== yezG – Immunity protein YezG, Bacillus subtilis ==

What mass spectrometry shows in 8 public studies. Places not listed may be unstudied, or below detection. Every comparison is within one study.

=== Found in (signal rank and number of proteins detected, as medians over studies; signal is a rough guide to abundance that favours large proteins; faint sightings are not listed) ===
  pellicle biofilm | #1000 of 2500 (1 study)
  spores and germinating cells | #800 of 1500 (1 study)
  spores | #770 of 1300 (1 study)
  cultured cells | #920 of 1700 (5 studies, 790 to 1100)

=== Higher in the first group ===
  3% ethanol (60 min) vs untreated, in Bacillus subtilis PY79 wild-type cells: 2.4× (n=3)
  3% ethanol (60 min) vs untreated, in stressosome deletion strain, in Bacillus subtilis PY79 cells with clean deletion of rsbRA-rsbS and all other stressosome components: 2.7× (n=3)
  3% ethanol (60 min) vs untreated, in rsbRA/rsbS stop-codon strain, in Bacillus subtilis PY79 cells with stop codons in rsbRA and rsbS and deletion of other stressosome components: 2.2× (n=3)

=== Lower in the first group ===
  75 g/L surfactin (10 min) vs untreated, in Bacillus subtilis strain 168 (KM0) cells grown in mineral salt medium: 1.5× (n=3)